## DDAH1 (Dimethylargininase), Felis catus [A0ABI7YPM5]

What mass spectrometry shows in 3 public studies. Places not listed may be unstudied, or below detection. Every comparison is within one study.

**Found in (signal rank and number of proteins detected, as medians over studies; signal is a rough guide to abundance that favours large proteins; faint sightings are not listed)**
  renal cortex [rank 150 of 2600 (1 study)]
  brain [rank 150 of 1300 (1 study)]
  renal medulla [rank 220 of 2400 (1 study)]
  oocytes [rank 730 of 3200 (1 study)]